== Sodium/potassium-transporting ATPase subunit beta-2 (Atp1b2) in Mus musculus ==

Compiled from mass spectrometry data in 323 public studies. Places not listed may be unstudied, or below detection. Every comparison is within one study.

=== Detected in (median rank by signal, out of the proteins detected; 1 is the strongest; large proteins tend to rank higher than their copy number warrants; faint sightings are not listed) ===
- circle of Willis [no. 64 of 4000 (1 study)]
- cerebellum [no. 80 of 3500 (12 studies, middle half 50 to 170)]
- brainstem [no. 100 of 5000 (2 studies, 30 to 170)]
- frontal cortex [no. 95 of 4200 (3 studies, 52 to 240)]
- neural retina [no. 160 of 6200 (2 studies, 78 to 250)]
- hypothalamus [no. 130 of 3900 (9 studies, middle half 110 to 270)]
- retina [no. 130 of 3000 (16 studies, middle half 90 to 360)]
- cone photoreceptors [no. 78 of 1100 (1 study)]
- spinal cord [no. 140 of 3300 (6 studies, 60 to 320)]
- rod photoreceptors [no. 87 of 1100 (1 study)]
- thalamus [no. 200 of 5200 (2 studies, 140 to 250)]
- Purkinje cells [no. 160 of 2600 (1 study)]
- corpus callosum [no. 220 of 5100 (2 studies, 160 to 290)]
- ventral mesencephalon [no. 130 of 1500 (1 study)]
- medial forebrain bundle [no. 130 of 1500 (1 study)]
- astrocytes [no. 290 of 6800 (2 studies, 35 to 550)]
- suprachiasmatic nucleus [no. 140 of 1500 (1 study)]
- cerebral cortex [no. 250 of 4500 (15 studies, middle half 210 to 650)]
- cortex [no. 190 of 2500 (5 studies, 60 to 300)]
- olfactory bulb [no. 250 of 3600 (3 studies, 62 to 1100)]
- striatum [no. 290 of 4600 (10 studies, middle half 250 to 390)]
- hippocampus [no. 280 of 4100 (49 studies, middle half 200 to 370)]
- ventral tegmental area [no. 250 of 3200 (1 study)]
- brain [no. 310 of 4400 (46 studies, middle half 190 to 410)]
- brain endothelial cells [no. 320 of 4300 (5 studies, 64 to 530)]
- hippocampal slice culture [no. 210 of 1800 (1 study)]
- motor cortex [no. 250 of 2100 (1 study)]
- cerebral microvessels [no. 290 of 2300 (1 study)]
- hippocampal neurons [no. 530 of 7300 (2 studies, 440 to 630)]
- hippocampal CA pyramidal cell layer [no. 380 of 3800 (1 study)]
- cortico-hippocampal neurons [no. 410 of 3800 (1 study)]
- caudate putamen [no. 260 of 1500 (1 study)]
- medial prefrontal cortex [no. 350 of 2400 (1 study)]
- prefrontal cortex [no. 610 of 5600 (4 studies, 410 to 820)]
- dentate gyrus granule cell layer [no. 510 of 3700 (1 study)]
- dentate gyrus [no. 530 of 3800 (2 studies, 110 to 950)]
- extensor digitorum longus muscle [no. 520 of 3400 (2 studies, 480 to 550)]
- forebrain excitatory neurons [no. 660 of 4700 (1 study)]
- skeletal muscle [no. 550 of 3300 (13 studies, middle half 460 to 680)]
- nucleus accumbens [no. 410 of 1700 (4 studies, 180 to 610)]
- cortical cultures [no. 670 of 4200 (1 study)]
- cortical GFP-negative cells [no. 680 of 3900 (2 studies, 360 to 1000)]
- tibialis anterior muscle [no. 490 of 1900 (4 studies, 280 to 1300)]
- rectus femoris muscle [no. 620 of 2700 (1 study)]
- cortical cultures (Mus musculus with Human alphaherpesvirus 1) [no. 770 of 4100 (1 study)]
- spinal cord macrophages [no. 1100 of 8400 (1 study)]
- mixed forebrain culture [no. 690 of 3300 (1 study)]
- microglia [no. 990 of 6100 (8 studies, middle half 860 to 1700)]
- quadriceps muscle [no. 740 of 3100 (3 studies, 420 to 770)]
- gastrocnemius muscle [no. 730 of 2700 (7 studies, 250 to 1200)]
- superior mesenteric artery [no. 760 of 2400 (1 study)]
- forebrain [no. 1100 of 4700 (2 studies, 180 to 2000)]
- muscle [no. 740 of 2200 (2 studies, 410 to 1100)]
- triceps brachii muscle [no. 760 of 2000 (1 study)]
- spinal cord stem cell cultures [no. 1200 of 4900 (1 study)]
- dorsal root ganglion [no. 1600 of 7900 (3 studies, 950 to 1700)]
- mesangial cells [no. 1100 of 3500 (1 study)]
- cortical astrocytes [no. 1200 of 3900 (2 studies, 280 to 2000)]
- cortical neurons [no. 1300 of 4700 (7 studies, 760 to 1900)]
- kidney glomerulus [no. 1800 of 8800 (1 study)]
- primary neurons [no. 2100 of 9200 (1 study)]
- spleen [no. 2100 of 8500 (4 studies, 1700 to 6000)]
- cerebrospinal fluid [no. 1000 of 1900 (3 studies, 880 to 1200)]
- hippocampal graft (Homo sapiens with Mus musculus) [no. 2100 of 7600 (1 study)]
- cultured hippocampal neurons [no. 1600 of 4400 (1 study)]
- thoracic aorta [no. 2200 of 7900 (1 study)]
- flexor digitorum brevis muscle [no. 1100 of 1700 (1 study)]
- sciatic nerve [no. 2300 of 6700 (4 studies, 1900 to 2800)]
- midbrain [no. 2100 of 5100 (1 study)]
- colon epithelial cells [no. 2600 of 7700 (1 study)]
- glomerulus [no. 2300 of 6100 (3 studies, 1400 to 2800)]
- podocytes [no. 1800 of 3500 (1 study)]
- colon [no. 3200 of 8700 (2 studies, 2000 to 4400)]
- embryonic cerebral cortex [no. 2800 of 6200 (2 studies, 2000 to 3500)]
- spinal cord neural stem cells [no. 2600 of 5400 (1 study)]
- colon (Mus musculus with Citrobacter rodentium) [no. 2600 of 4700 (1 study)]
- ovary [no. 3200 of 6900 (2 studies, 2400 to 4100)]
- heart [no. 3100 of 5700 (6 studies, 2100 to 4300)]
- soleus muscle [no. 2900 of 4500 (4 studies, 1600 to 3100)]
- left ventricle [no. 3000 of 5000 (2 studies)]
- neural stem cells [no. 3600 of 6500 (2 studies, 1500 to 5700)]
- intestine [no. 3900 of 7800 (2 studies, 2900 to 4900)]
- diaphragm [no. 3700 of 6100 (1 study)]
- colon epithelium (Mus musculus with Citrobacter rodentium) [no. 3800 of 6300 (1 study)]
- stomach [no. 4400 of 8000 (2 studies, 3600 to 5100)]
- cardiomyocytes [no. 3700 of 5500 (1 study)]
- brown adipose tissue [no. 3900 of 6100 (2 studies, 2700 to 5100)]
- glomeruli [no. 5000 of 9700 (1 study)]
- testis [no. 4800 of 8600 (3 studies, 4000 to 4900)]
- subcutaneous adipose tissue [no. 5700 of 8700 (1 study)]
- lung [no. 6100 of 9700 (1 study)]
- MIN6 cells [no. 5700 of 8300 (1 study)]
- visceral adipose tissue [no. 6000 of 8700 (1 study)]

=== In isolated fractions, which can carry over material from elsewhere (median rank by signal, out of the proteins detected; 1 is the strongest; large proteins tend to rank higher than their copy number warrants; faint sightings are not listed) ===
- brain, extracellular vesicles [no. 24 of 1700 (4 studies, 10 to 74)]
- brain microvessels, microvascular fragments [no. 56 of 9100 (1 study)]
- inferior colliculus, synaptosome-enriched P2 fraction [no. 58 of 4700 (1 study)]
- cerebellum, synaptic membranes [no. 47 of 3000 (1 study)]
- retina photoreceptor segments, photoreceptor segments [no. 67 of 3000 (1 study)]
- retina, membranes [no. 80 of 2600 (2 studies, 31 to 130)]
- retina outer nuclear layer, outer nuclear layer [no. 100 of 3200 (1 study)]
- striatum, synaptic membranes [no. 100 of 2700 (2 studies, 48 to 160)]
- hippocampus, P2 membrane fraction [no. 120 of 2900 (1 study)]
- brain, mitochondria [no. 130 of 2400 (3 studies, 100 to 200)]
- striatum, extracellular vesicles [no. 75 of 790 (1 study)]
- brain and spinal cord, myelin [no. 200 of 4400 (1 study)]
- synaptosomes [no. 160 of 2300 (2 studies, 140 to 170)]
- hippocampus, autophagic vesicles [no. 140 of 1800 (1 study)]
- hippocampus, synaptosomes [no. 220 of 3900 (6 studies, 140 to 500)]
- brain, myelin [no. 150 of 1600 (1 study)]
- brain, synaptosomes [no. 160 of 1800 (1 study)]
- cerebral cortex, synaptosomes [no. 300 of 6400 (2 studies, 180 to 430)]
- striatum, synaptosomes [no. 350 of 7800 (1 study)]
- striatum synaptosomes, synaptosomes [no. 210 of 2500 (1 study)]
- hippocampus, synaptic membranes [no. 220 of 2900 (1 study)]
- cerebral cortex, synaptic membranes [no. 140 of 1100 (1 study)]
- brain, membranes [no. 280 of 3900 (3 studies, 110 to 310)]
- cerebral cortex, cytosol [no. 400 of 8200 (1 study)]
- brain, RNA-bound proteins (XRNAX) [no. 120 of 670 (1 study)]
- prefrontal cortex, synaptic membranes [no. 270 of 3100 (1 study)]
- hippocampus, FACS-sorted mossy fiber synaptosomes [no. 260 of 2400 (1 study)]
- spinal cord, insoluble fraction [no. 360 of 3800 (1 study)]
- brain, synaptoneurosomes [no. 400 of 4300 (1 study)]
- cerebral cortex, synaptoneurosomes [no. 450 of 5500 (2 studies, 300 to 600)]
- striatum, crude synaptosomes [no. 180 of 830 (1 study)]
- brain, synaptic vesicles [no. 380 of 3100 (1 study)]
- frontal cortex, synaptosomes [no. 380 of 3100 (1 study)]
- skeletal muscle, integral membranes [no. 240 of 1100 (1 study)]
- hippocampus, cytosol [no. 720 of 7800 (1 study)]
- skeletal muscle, soluble fraction [no. 460 of 3100 (1 study)]
- forebrain, integral membranes [no. 370 of 1900 (1 study)]
- cortical neurons, membranes [no. 600 of 2100 (1 study)]
- brain, nucleus [no. 750 of 3100 (1 study)]
- gastrocnemius muscle, soluble fraction [no. 940 of 4300 (1 study)]
- cortical neuron soma, soma [no. 1400 of 5800 (1 study)]
- cortical neuron neurites, neurites [no. 1300 of 4500 (1 study)]

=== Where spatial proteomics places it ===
- plasma membrane [cortical neurons, E14TG2a cells]

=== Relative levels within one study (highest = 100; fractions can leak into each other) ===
- mesangial cells 100, podocytes 33
- cerebellum 100, skeletal muscle 49, telencephalon 45, heart 24, down to spleen 20
- brain 100, liver 17, kidney 15
- microglia 100, cultured microglia 2
- brain 100, liver 13, kidney 9
- brain 100, skeletal muscle 18, spleen 2, bone marrow 2, down to large intestine 2
- dorsal spinal cord 100, dorsal root ganglion 10, sciatic nerve 4, paw skin 1
- cerebellum 100, tectum 88, striatum 71, septum 65, down to olfactory bulb 36

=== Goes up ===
- smooth muscle Srf knockout vs Cre-negative control, in whole aorta of Srf-floxed mice treated with tamoxifen: 1.5× (n=6)
- 4 weeks vs 1 week of age, in brain of C57BL/6J mice: 4.4× (n=9)
- germline Ucp1 knockout vs wild type, in brown adipose tissue of adult mice: 2.1× (n=8)
- wild-type C. rodentium-attached cells (6 dpi) vs uninfected, in EpCAM+ colonic epithelial cells sorted from distal colon of C57BL/6 mice: 8× (n=3)
- CRM12 C. rodentium-attached cells (6 dpi) vs uninfected, in EpCAM+ colonic epithelial cells sorted from distal colon of C57BL/6 mice: 10× (n=3)
- C. rodentium-attached vs non-attached cells, wild-type infection at 6 dpi, in EpCAM+ colonic epithelial cells sorted from distal colon of C57BL/6 mice: 4× (n=3)
- C. rodentium-attached vs non-attached cells, CRM12 infection at 6 dpi, in EpCAM+ colonic epithelial cells sorted from distal colon of C57BL/6 mice: 3.7× (n=3)
- EGF + bFGF vs bFGF alone (10-day culture), in astrocytes cultured from postnatal cerebral cortex of C57BL/6J mice: 1.5× (n=4)
- wild-type Citrobacter rodentium infection vs uninfected, in intestinal epithelial cells isolated from the colon of mice: 18× (n=2)
- Slc6a6 (TauT) knockout vs wild type, in Lin-negative leukemia stem cells sorted from spleens of leukemic mice: 2.5× (n=5)
- APP NL-G-F knock-in vs wild type, 12 months old, in CD11b-positive microglia isolated from cerebrum of mice: 2.4× (n=3)
- E17 vs E15.5, in polysome fraction from neocortex of CD-1 mice: 1.7× (n=3)

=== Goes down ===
- angiotensin II infusion vs no angiotensin II, in control mice, in whole aorta of Srf-floxed mice treated with tamoxifen: 1.6× (n=6)
- voluntary wheel running vs sedentary, female mice at ZT4, in biceps femoris muscle of young mice: 1.9× (n=3)
- adenine-induced chronic kidney disease vs control diet, both vehicle-treated, in tibial bone marrow of adult male C57BL/6JCrl mice: 1.9× (n=5)
- Tmed6 knockdown vs control, in mouse MIN6 pancreatic beta-cells: 1.9× (n=4)
- 4 weeks vs 1 week of age, in spleen of C57BL/6J mice: 2.6× (n=10)
- 8 weeks vs 4 weeks of age, in spleen of C57BL/6J mice: 2× (n=10)
- smooth muscle-specific LRP1 knockout vs wild type, in superior mesenteric artery of 14-week-old mice: quantified only in wild type (n=4)

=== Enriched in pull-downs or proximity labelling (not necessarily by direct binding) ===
- Aldh1l1-TurboID astrocyte pull-down vs no-TurboID control pull-down, in streptavidin pull-downs from cortex of adult mice: 11× (n=5)
- anti-IgLON5 antibody-induced IgLON5 cluster proximity labeling vs control IgG labeling, in primary hippocampal neurons from wild-type neonatal mice cultured to DIV12, biotinylated by antibody-guided proximity labeling: 6.2× (n=4)

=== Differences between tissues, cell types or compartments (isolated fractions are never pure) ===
- MDVs vs parental mitochondria, PINK1 knockout, in Mus musculus brain: 3× lower (n=3)
- pericentric heterochromatin vs whole nuclei, brain, in Mus musculus brain: 50× lower (n=3)
- isolated brain endothelial cells vs full brain tissue, in Mus musculus: 2.1× lower (n=4)
- cerebellum vs hippocampus, males, in Mus musculus synaptic membranes: 1.8× higher (n=4)
- cerebellum vs frontal cortex, in Mus musculus: 1.7× higher (n=8)
- GFP-positive interneurons vs GFP-negative cells, both from sham mice, in Mus musculus: 3.5× lower (n=6)
- GFP-positive interneurons vs GFP-negative cells, both sham, in Mus musculus: 3.7× lower (n=6)
- dorsal spinal cord vs dorsal root ganglia, in Mus musculus: 10× higher (n=6)
- kidney vs brain, in Mus musculus: 6.8× lower (n=2)
- kidney vs brain, in Mus musculus: 11× lower (n=2)
- liver vs brain, in Mus musculus: 5.9× lower (n=2)
- liver vs brain, in Mus musculus: 8× lower (n=2)
- outer nuclear layer vs photoreceptor segments, in control mice, in Mus musculus: 1.8× lower (n=6)
- telencephalon vs cerebellum, in Mus musculus: 2.2× lower (n=4)